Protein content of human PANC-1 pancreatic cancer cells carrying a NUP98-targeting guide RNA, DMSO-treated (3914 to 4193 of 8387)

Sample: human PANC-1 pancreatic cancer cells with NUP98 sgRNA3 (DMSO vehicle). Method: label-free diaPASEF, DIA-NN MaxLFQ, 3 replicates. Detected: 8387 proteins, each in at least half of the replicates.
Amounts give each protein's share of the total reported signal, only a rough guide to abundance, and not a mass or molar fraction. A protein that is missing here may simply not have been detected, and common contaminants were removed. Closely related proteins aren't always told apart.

3914. Transcription initiation factor TFIID subunit 9B (TAF9B)	34 ppm
3915. Mediator of RNA polymerase II transcription subunit 18 (MED18)	34 ppm
3916. Mitochondrial import inner membrane translocase subunit Tim10 B (TIMM10B)	34 ppm
3917. DNA topoisomerase I, mitochondrial (TOP1MT)	34 ppm
3918. Glutaredoxin-1 (GLRX)	34 ppm
3919. Borealin (CDCA8)	34 ppm
3920. Roundabout homolog 1 (ROBO1)	34 ppm
3921. Zinc finger protein 428 (ZNF428)	34 ppm
3922. Mediator of RNA polymerase II transcription subunit 21 (MED21)	34 ppm
3923. Zinc finger protein RFP (TRIM27)	34 ppm
3924. Actin nucleation-promoting factor WASL (WASL)	34 ppm
3925. Polyribonucleotide 5'-hydroxyl-kinase Clp1 (CLP1)	34 ppm
3926. Mitotic checkpoint serine/threonine-protein kinase BUB1 beta (BUB1B)	34 ppm
3927. Transcription initiation factor IIA subunit 1 (GTF2A1)	34 ppm
3928. Ras-associated and pleckstrin homology domains-containing protein 1 (RAPH1)	34 ppm
3929. Sperm-associated antigen 1 (SPAG1)	34 ppm
3930. Plexin-A1 (PLXNA1)	34 ppm
3931. Coiled-coil domain-containing protein 137 (CCDC137)	34 ppm
3932. Rho guanine nucleotide exchange factor 18 (ARHGEF18)	34 ppm
3933. Coiled-coil domain-containing protein 134 (CCDC134)	34 ppm
3934. Dephospho-CoA kinase domain-containing protein (DCAKD)	34 ppm
3935. UPF0488 protein C8orf33 (C8orf33)	34 ppm
3936. G-protein coupled receptor family C group 5 member C (GPRC5C)	34 ppm
3937. Ras-related protein Rab-9A (RAB9A)	34 ppm
3938. Copine-8 (CPNE8)	34 ppm
3939. RNA polymerase II-associated protein 1 (RPAP1)	34 ppm
3940. Serine/threonine-protein kinase PLK1 (PLK1)	34 ppm
3941. SPRY domain-containing protein 7 (SPRYD7)	34 ppm
3942. PH-interacting protein (PHIP)	34 ppm
3943. Smad nuclear-interacting protein 1 (SNIP1)	34 ppm
3944. Importin-13 (IPO13)	34 ppm
3945. BAG family molecular chaperone regulator 5 (BAG5)	34 ppm
3946. Plakophilin-4 (PKP4)	33 ppm
3947. Peroxisomal bifunctional enzyme (EHHADH)	33 ppm
3948. E3 ubiquitin-protein ligase ZNRF2 (ZNRF2)	33 ppm
3949. Lysosomal alpha-mannosidase (MAN2B1)	33 ppm
3950. Vacuolar protein-sorting-associated protein 36 (VPS36)	33 ppm
3951. Integrator complex subunit 4 (INTS4)	33 ppm
3952. Liprin-beta-1 (PPFIBP1)	33 ppm
3953. RNA demethylase ALKBH5 (ALKBH5)	33 ppm
3954. Protein kinase C and casein kinase substrate in neurons protein 3 (PACSIN3)	33 ppm
3955. RNA binding motif protein, X-linked-like-1 (RBMXL1)	33 ppm
3956. Girdin (CCDC88A)	33 ppm
3957. Isoaspartyl peptidase/L-asparaginase (ASRGL1)	33 ppm
3958. tRNA (uracil-5-)-methyltransferase homolog A (TRMT2A)	33 ppm
3959. Cyanocobalamin reductase / alkylcobalamin dealkylase (MMACHC)	33 ppm
3960. ER membrane protein complex subunit 6 (EMC6)	33 ppm
3961. Iron-sulfur cluster assembly enzyme ISCU (ISCU)	33 ppm
3962. Nuclear autoantigen Sp-100 (SP100)	33 ppm
3963. Mitochondrial import inner membrane translocase subunit Tim17-B (TIMM17B)	33 ppm
3964. V-type proton ATPase subunit D (ATP6V1D)	33 ppm
3965. Ribonuclease P protein subunit p20 (POP7)	33 ppm
3966. Basal cell adhesion molecule (BCAM)	33 ppm
3967. RNA-binding motif protein, X-linked 2 (RBMX2)	33 ppm
3968. Mediator of RNA polymerase II transcription subunit 15 (MED15)	33 ppm
3969. Protein virilizer homolog (VIRMA)	33 ppm
3970. Nuclear receptor 2C2-associated protein (NR2C2AP)	33 ppm
3971. Cytochrome c oxidase assembly factor 7 (COA7)	33 ppm
3972. Nucleolar protein 9 (NOP9)	33 ppm
3973. Squalene synthase (FDFT1)	33 ppm
3974. Protein O-mannose kinase (POMK)	33 ppm
3975. Protein mono-ADP-ribosyltransferase PARP10 (PARP10)	33 ppm
3976. CCR4-NOT transcription complex subunit 7 (CNOT7)	33 ppm
3977. LysM and putative peptidoglycan-binding domain-containing protein 2 (LYSMD2)	33 ppm
3978. MTOR-associated protein MEAK7 (MEAK7)	33 ppm
3979. N-alpha-acetyltransferase 38, NatC auxiliary subunit (NAA38)	33 ppm
3980. Argininosuccinate lyase (ASL)	33 ppm
3981. Ubiquitin-related modifier 1 (URM1)	33 ppm
3982. Core histone macro-H2A.2 (MACROH2A2)	33 ppm
3983. Cerebral cavernous malformations 2 protein (CCM2)	33 ppm
3984. Metal cation symporter ZIP14 (SLC39A14)	33 ppm
3985. Lipid droplet-associated hydrolase (LDAH)	33 ppm
3986. Protein PAXX (PAXX)	33 ppm
3987. Fibronectin type III domain-containing protein 3B (FNDC3B)	33 ppm
3988. Protein mono-ADP-ribosyltransferase PARP14 (PARP14)	33 ppm
3989. Regulation of nuclear pre-mRNA domain-containing protein 2 (RPRD2)	33 ppm
3990. Coiled-coil and C2 domain-containing protein 1B (CC2D1B)	33 ppm
3991. Centrosomal protein of 85 kDa (CEP85)	33 ppm
3992. mRNA-decapping enzyme 1A (DCP1A)	33 ppm
3993. E3 ubiquitin-protein ligase RBBP6 (RBBP6)	33 ppm
3994. AMP deaminase 2 (AMPD2)	33 ppm
3995. General transcription factor 3C polypeptide 2 (GTF3C2)	32 ppm
3996. Microtubule-associated protein RP/EB family member 2 (MAPRE2)	32 ppm
3997. General transcription factor IIH subunit 1 (GTF2H1)	32 ppm
3998. Nucleolar pre-ribosomal-associated protein 1 (URB1)	32 ppm
3999. Cytochrome P450 20A1 (CYP20A1)	32 ppm
4000. Fanconi anemia core complex-associated protein 100 (FAAP100)	32 ppm
4001. Maleylacetoacetate isomerase (GSTZ1)	32 ppm
4002. Cyclin-dependent kinase 19 (CDK19)	32 ppm
4003. Protein sprouty homolog 4 (SPRY4)	32 ppm
4004. Ras-related protein Rap-2c (RAP2C)	32 ppm
4005. Cystatin-C (CST3)	32 ppm
4006. Synaptojanin-2-binding protein (SYNJ2BP)	32 ppm
4007. Acetoacetyl-CoA synthetase (AACS)	32 ppm
4008. FK506-binding protein 15 (FKBP15)	32 ppm
4009. Protein PML (PML)	32 ppm
4010. Laminin subunit alpha-5 (LAMA5)	32 ppm
4011. Leucine-rich repeat-containing protein 58 (LRRC58)	32 ppm
4012. Malonyl-CoA-acyl carrier protein transacylase, mitochondrial (MCAT)	32 ppm
4013. WD repeat-containing protein 13 (WDR13)	32 ppm
4014. Syntaxin-18 (STX18)	32 ppm
4015. Zinc finger FYVE domain-containing protein 16 (ZFYVE16)	32 ppm
4016. N(6)-adenosine-methyltransferase non-catalytic subunit METTL14 (METTL14)	32 ppm
4017. Engulfment and cell motility protein 2 (ELMO2)	32 ppm
4018. Poly(A) RNA polymerase, mitochondrial (MTPAP)	32 ppm
4019. Beta-parvin (PARVB)	32 ppm
4020. Formin-binding protein 1 (FNBP1)	32 ppm
4021. HIRA-interacting protein 3 (HIRIP3)	32 ppm
4022. Nucleosome-remodeling factor subunit BPTF (BPTF)	32 ppm
4023. Haloacid dehalogenase-like hydrolase domain-containing protein 2 (HDHD2)	32 ppm
4024. Mitochondrial fission 1 protein (FIS1)	32 ppm
4025. Protein FAM118B (FAM118B)	32 ppm
4026. Gamma-tubulin complex component 3 (TUBGCP3)	32 ppm
4027. M-phase inducer phosphatase 2 (CDC25B)	32 ppm
4028. Glucocorticoid-induced transcript 1 protein (GLCCI1)	32 ppm
4029. Stromal membrane-associated protein 2 (SMAP2)	32 ppm
4030. 2-aminoethanethiol dioxygenase (ADO)	32 ppm
4031. Endoplasmic reticulum-Golgi intermediate compartment protein 2 (ERGIC2)	32 ppm
4032. 2-(3-amino-3-carboxypropyl)histidine synthase subunit 1 (DPH1)	32 ppm
4033. 3'-5' RNA helicase YTHDC2 (YTHDC2)	32 ppm
4034. Egl nine homolog 1 (EGLN1)	32 ppm
4035. UPF0538 protein C2orf76 (C2orf76)	32 ppm
4036. Protein adenylyltransferase SelO, mitochondrial (SELENOO)	32 ppm
4037. Armadillo repeat-containing protein 5 (ARMC5)	32 ppm
4038. Pre-B-cell leukemia transcription factor-interacting protein 1 (PBXIP1)	32 ppm
4039. ER membrane protein complex subunit 8 (EMC8)	32 ppm
4040. Segment polarity protein dishevelled homolog DVL-2 (DVL2)	32 ppm
4041. UAP56-interacting factor (FYTTD1)	32 ppm
4042. Frataxin, mitochondrial (FXN)	32 ppm
4043. Ubiquitin-conjugating enzyme E2 variant 3 (UEVLD)	32 ppm
4044. KICSTOR complex protein kaptin (KPTN)	32 ppm
4045. Ankyrin repeat and MYND domain-containing protein 2 (ANKMY2)	32 ppm
4046. Dehydrogenase/reductase SDR family member 7 (DHRS7)	32 ppm
4047. NADH-ubiquinone oxidoreductase chain 5 (MT-ND5)	32 ppm
4048. CAP-Gly domain-containing linker protein 2 (CLIP2)	32 ppm
4049. N-acylneuraminate cytidylyltransferase (CMAS)	32 ppm
4050. Acyl-coenzyme A thioesterase 8 (ACOT8)	32 ppm
4051. Disks large homolog 5 (DLG5)	32 ppm
4052. DNA-binding protein inhibitor ID-1 (ID1)	32 ppm
4053. Plakophilin-3 (PKP3)	32 ppm
4054. Glycerol-3-phosphate acyltransferase 3 (GPAT3)	32 ppm
4055. Mismatch repair endonuclease PMS2 (PMS2)	32 ppm
4056. Baculoviral IAP repeat-containing protein 2 (BIRC2)	32 ppm
4057. Motile sperm domain-containing protein 1 (MOSPD1)	32 ppm
4058. Rho guanine nucleotide exchange factor 6 (ARHGEF6)	32 ppm
4059. Cytospin-B (SPECC1)	32 ppm
4060. 1-acyl-sn-glycerol-3-phosphate acyltransferase alpha (AGPAT1)	32 ppm
4061. Tumor necrosis factor receptor superfamily member 10A (TNFRSF10A)	32 ppm
4062. DNA-directed RNA polymerases I, II, and III subunit RPABC2 (POLR2F)	32 ppm
4063. Pre-mRNA-splicing factor 38B (PRPF38B)	32 ppm
4064. Transforming growth factor beta-2 proprotein (TGFB2)	32 ppm
4065. Dynein axonemal assembly factor 10 (DNAAF10)	32 ppm
4066. Dynein light chain 2, cytoplasmic (DYNLL2)	31 ppm
4067. Alpha-catulin (CTNNAL1)	31 ppm
4068. Rab GTPase-binding effector protein 2 (RABEP2)	31 ppm
4069. DNA polymerase epsilon subunit 4 (POLE4)	31 ppm
4070. Mitochondrial genome maintenance exonuclease 1 (MGME1)	31 ppm
4071. Bifunctional polynucleotide phosphatase/kinase (PNKP)	31 ppm
4072. COMM domain-containing protein 5 (COMMD5)	31 ppm
4073. CDP-diacylglycerol--inositol 3-phosphatidyltransferase (CDIPT)	31 ppm
4074. Small ribosomal subunit protein uS14m (MRPS14)	31 ppm
4075. Complex I intermediate-associated protein 30, mitochondrial (NDUFAF1)	31 ppm
4076. Mediator of RNA polymerase II transcription subunit 14 (MED14)	31 ppm
4077. (3R)-3-hydroxyacyl-CoA dehydrogenase (HSD17B8)	31 ppm
4078. N-alpha-acetyltransferase 20 (NAA20)	31 ppm
4079. Endonuclease III-like protein 1 (NTHL1)	31 ppm
4080. Myotubularin (MTM1)	31 ppm
4081. Kinesin-like protein KIF14 (KIF14)	31 ppm
4082. Cell surface glycoprotein MUC18 (MCAM)	31 ppm
4083. Pseudouridine-5'-phosphatase (PUDP)	31 ppm
4084. Serine/threonine-protein kinase VRK2 (VRK2)	31 ppm
4085. Protein NEDD1 (NEDD1)	31 ppm
4086. Spermatogenesis-associated serine-rich protein 2 (SPATS2)	31 ppm
4087. Bromodomain adjacent to zinc finger domain protein 1A (BAZ1A)	31 ppm
4088. Mitochondrial import inner membrane translocase subunit Tim29 (TIMM29)	31 ppm
4089. Transient receptor potential cation channel subfamily V member 2 (TRPV2)	31 ppm
4090. Tyrosine-protein phosphatase non-receptor type 14 (PTPN14)	31 ppm
4091. Protein bicaudal D homolog 2 (BICD2)	31 ppm
4092. Sperm-associated antigen 7 (SPAG7)	31 ppm
4093. Nipped-B-like protein (NIPBL)	31 ppm
4094. Vesicle transport protein USE1 (USE1)	31 ppm
4095. Protein numb homolog (NUMB)	31 ppm
4096. NOP protein chaperone 1 (NOPCHAP1)	31 ppm
4097. Ubiquitin-conjugating enzyme E2 J2 (UBE2J2)	31 ppm
4098. Transmembrane protein 87A (TMEM87A)	31 ppm
4099. GRIP1-associated protein 1 (GRIPAP1)	31 ppm
4100. Pyruvate dehydrogenase phosphatase regulatory subunit, mitochondrial (PDPR)	31 ppm
4101. TBC1 domain family member 23 (TBC1D23)	31 ppm
4102. Galactosylgalactosylxylosylprotein 3-beta-glucuronosyltransferase 3 (B3GAT3)	31 ppm
4103. Deoxynucleotidyltransferase terminal-interacting protein 1 (DNTTIP1)	31 ppm
4104. Heterogeneous nuclear ribonucleoprotein C-like 2 (HNRNPCL2)	31 ppm
4105. Phosphatidylinositol-3-phosphate phosphatase MTMR1 (MTMR1)	31 ppm
4106. Ras association domain-containing protein 3 (RASSF3)	31 ppm
4107. tRNA (cytidine(32)/guanosine(34)-2'-O)-methyltransferase (FTSJ1)	31 ppm
4108. Serine/threonine-protein kinase greatwall (MASTL)	31 ppm
4109. Beta-galactosidase (GLB1)	31 ppm
4110. Deoxyribose-phosphate aldolase (DERA)	31 ppm
4111. Dual specificity mitogen-activated protein kinase kinase 4 (MAP2K4)	31 ppm
4112. Carbonic anhydrase 13 (CA13)	31 ppm
4113. Trimethyllysine dioxygenase, mitochondrial (TMLHE)	31 ppm
4114. Dynactin subunit 5 (DCTN5)	31 ppm
4115. Rab-like protein 3 (RABL3)	31 ppm
4116. Nucleolar and spindle-associated protein 1 (NUSAP1)	31 ppm
4117. PHD finger protein 3 (PHF3)	31 ppm
4118. G patch domain-containing protein 11 (GPATCH11)	31 ppm
4119. Peroxisomal biogenesis factor 19 (PEX19)	31 ppm
4120. Cx9C motif-containing protein 4 (CMC4)	31 ppm
4121. Arf-GAP with SH3 domain, ANK repeat and PH domain-containing protein 2 (ASAP2)	31 ppm
4122. Spindlin-1 (SPIN1)	31 ppm
4123. Glucose 1,6-bisphosphate synthase (PGM2L1)	31 ppm
4124. Ceramide-1-phosphate transfer protein (CPTP)	31 ppm
4125. Forkhead box protein K2 (FOXK2)	31 ppm
4126. Nicotinate-nucleotide pyrophosphorylase [carboxylating] (QPRT)	31 ppm
4127. Threonylcarbamoyladenosine tRNA methylthiotransferase (CDKAL1)	31 ppm
4128. Isobutyryl-CoA dehydrogenase, mitochondrial (ACAD8)	31 ppm
4129. Coxsackievirus and adenovirus receptor (CXADR)	31 ppm
4130. Ashwin (C2orf49)	31 ppm
4131. CD276 antigen (CD276)	30 ppm
4132. Condensin-2 complex subunit H2 (NCAPH2)	30 ppm
4133. V-type proton ATPase 116 kDa subunit a 3 (TCIRG1)	30 ppm
4134. Synaptopodin (SYNPO)	30 ppm
4135. MORC family CW-type zinc finger protein 3 (MORC3)	30 ppm
4136. Histone deacetylase 8 (HDAC8)	30 ppm
4137. Lipoamide acyltransferase component of branched-chain alpha-keto acid dehydrogenase complex, mitochondrial (DBT)	30 ppm
4138. Protein ECT2 (ECT2)	30 ppm
4139. Nuclear factor 1 C-type (NFIC)	30 ppm
4140. Adhesion G protein-coupled receptor L2 (ADGRL2)	30 ppm
4141. Huntingtin-interacting protein 1-related protein (HIP1R)	30 ppm
4142. Cyclin-C (CCNC)	30 ppm
4143. Protein timeless homolog (TIMELESS)	30 ppm
4144. Pygopus homolog 2 (PYGO2)	30 ppm
4145. Integrator complex subunit 9 (INTS9)	30 ppm
4146. Intracellular hyaluronan-binding protein 4 (HABP4)	30 ppm
4147. Collagen alpha-1(XI) chain (COL11A1)	30 ppm
4148. Trafficking protein particle complex subunit 8 (TRAPPC8)	30 ppm
4149. Hypoxia-inducible factor 1-alpha inhibitor (HIF1AN)	30 ppm
4150. Fanconi anemia group D2 protein (FANCD2)	30 ppm
4151. Kinetochore protein Spc25 (SPC25)	30 ppm
4152. Serine/threonine-protein kinase 32C (STK32C)	30 ppm
4153. NADPH-dependent 3-demethoxyubiquinone 3-hydroxylase, mitochondrial (COQ7)	30 ppm
4154. Proline-rich protein 3 (PRR3)	30 ppm
4155. Cytochrome c oxidase assembly factor 3 homolog, mitochondrial (COA3)	30 ppm
4156. Solute carrier family 12 member 9 (SLC12A9)	30 ppm
4157. Mevalonate kinase (MVK)	30 ppm
4158. Lon protease homolog 2, peroxisomal (LONP2)	30 ppm
4159. Transcriptional repressor p66-alpha (GATAD2A)	30 ppm
4160. Methyl-CpG-binding protein 2 (MECP2)	30 ppm
4161. Endoplasmic reticulum junction formation protein lunapark (LNPK)	30 ppm
4162. Putative nascent polypeptide-associated complex subunit alpha-like protein (NACA4P)	30 ppm
4163. Mitogen-activated protein kinase 3 (MAPK3)	30 ppm
4164. CDKN2AIP N-terminal-like protein (CDKN2AIPNL)	30 ppm
4165. Integrator complex subunit 7 (INTS7)	30 ppm
4166. Lysine-specific demethylase 9 (RSBN1)	30 ppm
4167. Lysine-rich nucleolar protein 1 (KNOP1)	30 ppm
4168. Coiled-coil domain-containing protein 12 (CCDC12)	30 ppm
4169. Terminal nucleotidyltransferase 4B (TENT4B)	30 ppm
4170. GTP-binding protein 1 (GTPBP1)	30 ppm
4171. Ras-related protein Rab-3D (RAB3D)	30 ppm
4172. ATP-binding cassette sub-family B member 10, mitochondrial (ABCB10)	30 ppm
4173. Pericentriolar material 1 protein (PCM1)	30 ppm
4174. Cohesin subunit SA-1 (STAG1)	30 ppm
4175. DNA polymerase epsilon catalytic subunit A (POLE)	30 ppm
4176. E3 SUMO-protein ligase PIAS4 (PIAS4)	30 ppm
4177. RUS family member 1 (RUSF1)	30 ppm
4178. DNA repair protein RAD51 homolog 1 (RAD51)	30 ppm
4179. LisH domain-containing protein ARMC9 (ARMC9)	30 ppm
4180. Methionine-R-sulfoxide reductase B3 (MSRB3)	30 ppm
4181. GTPase NRas (NRAS)	30 ppm
4182. Transmembrane protein 41A (TMEM41A)	30 ppm
4183. UDP-N-acetylhexosamine pyrophosphorylase-like protein 1 (UAP1L1)	30 ppm
4184. UBX domain-containing protein 7 (UBXN7)	30 ppm
4185. Caskin-2 (CASKIN2)	30 ppm
4186. B-cell receptor-associated protein 29 (BCAP29)	30 ppm
4187. Cyclin-dependent kinase 4 (CDK4)	30 ppm
4188. Transmembrane protein 14C (TMEM14C)	30 ppm
4189. Serine/threonine-protein phosphatase 6 regulatory ankyrin repeat subunit A (ANKRD28)	30 ppm
4190. N-alpha-acetyltransferase 35, NatC auxiliary subunit (NAA35)	30 ppm
4191. Protein YIF1A (YIF1A)	30 ppm
4192. 3-phosphoinositide-dependent protein kinase 1 (PDPK1)	30 ppm
4193. Diacylglycerol lipase-beta (DAGLB)	30 ppm